## RCE1 (CAAX prenyl protease 2) in Homo sapiens

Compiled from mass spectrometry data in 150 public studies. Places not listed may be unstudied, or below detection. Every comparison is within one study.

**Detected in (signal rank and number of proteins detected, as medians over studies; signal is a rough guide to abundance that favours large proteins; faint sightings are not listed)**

- Huh7 cells (Homo sapiens with Dengue virus): no. 1000 of 1800 (1 study)
- Huh7 cells (Homo sapiens with Poliovirus): no. 1100 of 1800 (1 study)
- VM-Cub-1 cells: no. 1400 of 2400 (1 study)
- induced pluripotent stem cells: no. 2700 of 7900 (6 studies, 1600 to 4300)
- jejunal enteroids: no. 2500 of 6700 (1 study)
- IMR-90 cells: no. 3100 of 7500 (1 study)
- NCI-H292 cells: no. 2800 of 6000 (1 study)
- germinal vesicle oocytes: no. 2900 of 6000 (1 study)
- iPSC-derived endothelial cells: no. 3000 of 6700 (1 study)
- Caco-2 cells: no. 2400 of 4200 (1 study)
- DU145 cells: no. 3000 of 6000 (1 study)
- pluripotent stem cells: no. 2900 of 5600 (1 study)
- CD4+ T cells: no. 3400 of 7700 (1 study)
- CD8+ CAR-T cells: no. 3100 of 6400 (1 study)
- CD4+ CAR-T cells: no. 2800 of 5100 (1 study)
- A549 cells: no. 3200 of 6500 (5 studies, 1900 to 3700)
- intestinal organoid monolayers (Homo sapiens with microbial community): no. 3200 of 6300 (1 study)
- ovarian tumor: no. 3800 of 8900 (1 study)
- OVCAR-8 cells: no. 3100 of 6000 (1 study)
- H441 cells: no. 3500 of 7700 (2 studies, 2900 to 4100)
- iPSC-derived neurons: no. 3600 of 8200 (2 studies, 2000 to 5300)
- KYSE-270 cells: no. 3700 of 8300 (1 study)
- 2-cell embryo: no. 3200 of 6100 (1 study)
- embryonic stem cells: no. 3500 of 7200 (1 study)
- A549 cells (Homo sapiens with Simian adenovirus Y25 with Severe acute respiratory syndrome coronavirus 2): no. 3400 of 6400 (1 study)
- iPSC-derived cardiomyocytes: no. 4500 of 11000 (1 study)
- K029A cells: no. 3500 of 6600 (1 study)
- blastocyst: no. 3300 of 5800 (1 study)
- HEK293T cells: no. 3600 of 6800 (6 studies, 2500 to 6100)
- Huh7 cells: no. 3800 of 7500 (6 studies, 1100 to 5200)
- OE33 cells: no. 3300 of 5500 (1 study)
- jejunal enterocytes: no. 3500 of 6200 (1 study)
- MCF-7 cells: no. 3900 of 7400 (7 studies, 3000 to 5300)
- U2OS cells: no. 4000 of 7500 (2 studies, 3000 to 4900)
- MIA PaCa-2 cells: no. 4200 of 8600 (1 study)
- iPSC-derived macrophages: no. 4400 of 9100 (1 study)
- skin organoid epidermis: no. 3900 of 7100 (1 study)
- organotypic epidermis: no. 3800 of 6700 (1 study)
- patient-derived tumoroids: no. 3800 of 6600 (1 study)
- Panc-1 cells: no. 3800 of 6600 (3 studies, 2900 to 5700)
- HCT116 cells: no. 4200 of 7800 (5 studies, 2500 to 4900)
- NCI-H1975 cells: no. 4300 of 7900 (1 study)
- PSN1 cells: no. 4500 of 8900 (1 study)
- lung adenocarcinoma cells: no. 4000 of 7100 (2 studies, 3300 to 4800)
- HMC3 cells: no. 4400 of 8200 (1 study)
- NCI-H660 cells: no. 4700 of 9500 (1 study)
- BE(2)-C cells: no. 4200 of 7400 (1 study)
- N/TERT-1 keratinocytes: no. 4100 of 6900 (1 study)
- LS1034 cells: no. 4400 of 7900 (1 study)
- Hep3B2.1-7 cells: no. 4100 of 6600 (1 study)
- leukemic stem/progenitor cells: no. 4500 of 7800 (1 study)
- HT-29 cells: no. 4900 of 9100 (3 studies, 2100 to 6600)
- HEK293 cells: no. 4700 of 8300 (6 studies, 3800 to 5600)
- K562 cells: no. 4500 of 7700 (3 studies, 3600 to 4900)
- MEG-01 cells: no. 4500 of 7400 (1 study)
- MDA-MB-231 cells: no. 4400 of 7000 (2 studies, 2800 to 6100)
- trophectoderm-like cells: no. 5000 of 8600 (1 study)
- HPAC cells: no. 4200 of 6100 (1 study)
- RKO cells: no. 4600 of 7300 (1 study)
- SU.86.86 cells: no. 4700 of 7900 (1 study)
- cardiac endothelial cells: no. 4900 of 8400 (1 study)
- Jurkat cells: no. 5000 of 8800 (2 studies, 4600 to 5400)
- MCF10A cells: no. 4800 of 7800 (2 studies, 4300 to 5200)
- SNU-423 cells: no. 4400 of 6600 (1 study)
- AC16 cells: no. 4400 of 6500 (2 studies, 4100 to 4600)
- blood outgrowth endothelial cells: no. 5000 of 8300 (1 study)
- brain endothelial cells: no. 5100 of 8500 (1 study)
- mobilized peripheral blood CD34+ cells: no. 5100 of 8300 (1 study)
- HUVEC: no. 5100 of 8500 (3 studies, 3000 to 5800)
- KM12 cells: no. 4600 of 6700 (1 study)
- lung endothelial cells: no. 5200 of 8500 (1 study)
- kidney endothelial cells: no. 5200 of 8500 (1 study)
- T-REx-293 cells: no. 5300 of 8900 (1 study)
- liver endothelial cells: no. 5200 of 8400 (1 study)
- endothelial colony forming cells: no. 5200 of 8300 (1 study)
- JJN-3 cells: no. 5300 of 8400 (1 study)
- prostate cancer cells: no. 5300 of 8400 (2 studies, 4000 to 6600)
- HepG2 cells: no. 5300 of 8200 (7 studies, 3100 to 5600)
- HAP1 cells: no. 5200 of 7800 (4 studies, 3500 to 6100)
- OV231 cells: no. 5000 of 7200 (1 study)
- cholangiocytes: no. 5100 of 7500 (1 study)
- cultured cancer cells: no. 5400 of 8300 (1 study)
- Merkel cell carcinoma xenograft tumor (Homo sapiens with Mus musculus): no. 6200 of 11000 (1 study)
- LP-1 cells: no. 5400 of 8100 (1 study)
- SNU-C5 cells (Homo sapiens with Escherichia coli): no. 5700 of 9100 (1 study)
- SNU-C5 cells: no. 5300 of 8000 (1 study)
- SW1463 cells: no. 5600 of 8600 (1 study)
- gastric cancer cell lines: no. 5200 of 7500 (1 study)
- Huh7 cells (Homo sapiens with Severe acute respiratory syndrome coronavirus 2): no. 5300 of 7600 (1 study)
- COR-L24 cells: no. 5800 of 8500 (1 study)
- aortic endothelial cells: no. 5800 of 8600 (1 study)
- LNCaP cells: no. 6000 of 8800 (1 study)
- DLD-1 cells: no. 6200 of 9300 (2 studies, 6100 to 6200)
- iPSC-derived dopaminergic neurons: no. 6000 of 8800 (1 study)
- colorectal tumor: no. 6900 of 10000 (1 study)

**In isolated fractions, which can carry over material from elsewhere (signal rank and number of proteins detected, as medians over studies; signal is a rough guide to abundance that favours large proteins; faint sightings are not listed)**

- Huh7 cells, polysomes: no. 330 of 1100 (1 study)
- MDA-MB-231 cells, membranes: no. 970 of 4300 (1 study)
- SK-N-BE(2)-C cells, plasma membrane: no. 1300 of 4900 (1 study)

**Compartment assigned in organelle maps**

- endoplasmic reticulum: HEK293 cells, A549 cells
- endoplasmic reticulum, including peroxisome: U251 cells

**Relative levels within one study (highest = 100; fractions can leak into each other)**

- upper aerodigestive tract cancer cell lines 100, esophagus cancer cell lines 84, autonomic ganglia cancer cell lines 70, pancreas cancer cell lines 59, down to haematopoietic and lymphoid cancer cell lines 28
- KYSE-270 cells 100, SU.86.86 cells 50, COR-L24 cells 32, TT cells 11
- SNU-387 cells 100, Huh7 cells 75, Hep3B cells 61, HuH-6 cells 49, down to HLF cells 8
- SNU-387 cells 100, Huh7 cells 76, Hep3B cells 62, PH5CM-LTb1 cells 51, down to HLF cells 8
- fractions of neural stem cells: nucleus 100, whole 67, cytosol 48
- fractions of HEK293T cells: REEP5-positive ER membrane vesicles 100, microsomes 16, whole 8
- fractions of HEK293T cells: SEC61b-positive ER membrane vesicles 100, microsomes 11, whole 11
- fractions of MDA-MB-231 cells: motile vesicles 100, large extracellular vesicles 61, blebbisomes 47, small extracellular vesicles 4

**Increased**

- CR-1-31-B (10 nM, 36 h) vs DMSO — human A375 melanoma cells — 2× (n=4)
- CR-1-31-B (10 nM, 36 h) vs DMSO — BRAF-inhibitor-resistant human A375R melanoma cells selected with PLX4032 — 1.9× (n=4)
- 3D culture vs 2D adherent culture, control shGFP cells — human A673 Ewing sarcoma cells — 1.3× (n=3)
- adrenocortical tumour vs normal adrenal tissue — adrenal gland tissue from children — 1.8× (n=32)
- ancestral SARS-CoV-2 (3 days) vs not infected — human Calu-3 lung adenocarcinoma cells — 1.3× (n=3)
- Torin plus ATR inhibitor vs Torin alone — cultured human cells (FamC set) — 1.4× (n=4)
- HA-tagged Orf9b expression vs mock, in wild-type cells — human HEK293 cells grown on galactose medium — quantified only in WT Orf9b (n=4)
- iPSC 201B7 vs parental dermal fibroblasts — human induced pluripotent stem cells 201B7 vs human dermal fibroblasts HDF1388 in culture — 2.1× (n=3)
- day 4 of differentiation vs day 0 iPSCs — human Ff-I01 iPSCs differentiated into hepatocyte-like cells in 2D culture — 2.4× (n=2)
- day 7 of differentiation vs day 0 iPSCs — human Ff-I01 iPSCs differentiated into hepatocyte-like cells in 2D culture — 2.9× (n=3)
- day 9 of differentiation vs day 0 iPSCs — human Ff-I01 iPSCs differentiated into hepatocyte-like cells in 2D culture — 2.7× (n=3)
- day 11 of differentiation vs day 0 iPSCs — human Ff-I01 iPSCs differentiated into hepatocyte-like cells in 2D culture — 2.9× (n=3); this study has 3 more such comparisons
- compound T (48 h) vs DMSO — human LNCaP cells — 1.7× (n=3)
- CL1-5 cell line vs CL1-0 cell line — membrane proteins from human lung adenocarcinoma cell lines — 1.7× (n=3)
- reconditioning with whole blood vs decellularized — tissue-engineered human veins — 1.9× (n=15)

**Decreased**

- ITM2B knockdown vs control — migrasomes purified from human 786-O renal carcinoma cells — 1.6× (n=3)
- STBD1 siRNA knockdown vs control siRNA — human clear cell renal cell carcinoma (ccRCC) cell line cells — 1.7× (n=3)
- Torin vs DMSO — cultured human cells (FamC set) — 1.4× (n=4)
- COX6B1 knockout vs wild type — human HEK293 cells — 1.6× (n=3)
- ATP5F1B knockout vs wild type — human HEK293 cells — 1.5× (n=3)
- serum starvation (0.01% FBS, 1 day) vs complete medium — proliferative early-passage human IMR90 lung fibroblasts — 1.5× (n=3)
- day 7 of neuronal induction vs undifferentiated iPSCs — human iPSC-derived cells carrying doxycycline-inducible NGN2, cultured feeder-free — 2.8× (n=3)
- iPSC-derived endothelial cells (day 21) vs undifferentiated iPSCs — human iPSC-derived endothelial cells vs human induced pluripotent stem cells — 2.2× (n=3)
- day 17 of differentiation vs day 0 — human induced pluripotent stem cells differentiated into keratinocytes in culture — 1.6× (n=5)
- day 7 of neuronal differentiation vs undifferentiated iPSCs — human KOLF2.1J iPSCs differentiated into neurons in culture — 1.6× (n=5)
- day 10 of neuronal differentiation vs undifferentiated iPSCs — human KOLF2.1J iPSCs differentiated into neurons in culture — 2.5× (n=5)
- day 14 of neuronal differentiation vs undifferentiated iPSCs — human KOLF2.1J iPSCs differentiated into neurons in culture — 2.8× (n=5)
- day 21 of neuronal differentiation vs undifferentiated iPSCs — human KOLF2.1J iPSCs differentiated into neurons in culture — 3.1× (n=5)
- day 28 of neuronal differentiation vs undifferentiated iPSCs — human KOLF2.1J iPSCs differentiated into neurons in culture — 4.1× (n=5)
- day 15 of differentiation vs day 0, wild type — human LUHMES cells differentiated towards neurons in culture — 2.3× (n=3)
- long-term estrogen deprivation vs parental regular medium — human MCF7 breast cancer cells — 1.7× (n=3)
- sotorasib (3 days) vs DMSO — human pancreatic ductal adenocarcinoma cells — 1.7× (n=3)

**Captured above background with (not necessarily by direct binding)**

- wild-type envelope pull-down vs control pull-down — anti-FLAG pull-downs from human HaCaT keratinocytes expressing FLAG-tagged dengue virus envelope protein — 5× (n=3)
- E273T envelope pull-down vs control pull-down — anti-FLAG pull-downs from human HaCaT keratinocytes expressing FLAG-tagged dengue virus envelope protein — 9.7× (n=3)
- wild-type GCase pull-down vs empty vector control — anti-FLAG pull-downs from human Flp-In T-REx HEK293 cells inducibly expressing V5-FLAG-tagged GCase or empty vector — 35× (n=2)
- E326K GCase pull-down vs empty vector control — anti-FLAG pull-downs from human Flp-In T-REx HEK293 cells inducibly expressing V5-FLAG-tagged GCase or empty vector — 34× (n=2)
- L444P GCase pull-down vs empty vector control — anti-FLAG pull-downs from human Flp-In T-REx HEK293 cells inducibly expressing V5-FLAG-tagged GCase or empty vector — 26× (n=2)
- ZDHHC7(L57G) vs wild-type ZDHHC7, both labelled with 20-Bz probe — probe-labelled, click-enriched proteins from human HEK293T cells overexpressing ZDHHC7 — 2.2× (n=4)
- FLAG-USP19 pull-down vs FLAG-MXRA8 pull-down — anti-FLAG pull-downs from human HEK293T cells — 2.5× (n=4)
- ATG7(2) pull-down vs uninduced control pull-down — anti-FLAG pull-downs from human Huh7 cells — 4.2× (n=3)
- wild-type envelope pull-down vs control pull-down — anti-FLAG pull-downs from human Huh7 cells expressing FLAG-tagged dengue virus envelope protein — 15× (n=3)
- E273T envelope pull-down vs control pull-down — anti-FLAG pull-downs from human Huh7 cells expressing FLAG-tagged dengue virus envelope protein — 15× (n=3)

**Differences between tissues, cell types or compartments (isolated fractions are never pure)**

- membrane/organelle fraction vs cytosol, resting cells — Homo sapiens CD4+ T cells — 1.7× higher (n=3)
- HUVECs vs iPSCs — Homo sapiens — 2.1× lower (n=3)
- MoVes vs small EVs — extracellular vesicles from human MDA-MB-231 breast cancer cells — 24× higher (n=3)
- nucleus vs cytosol — human neural stem cells — 2.1× higher (n=4)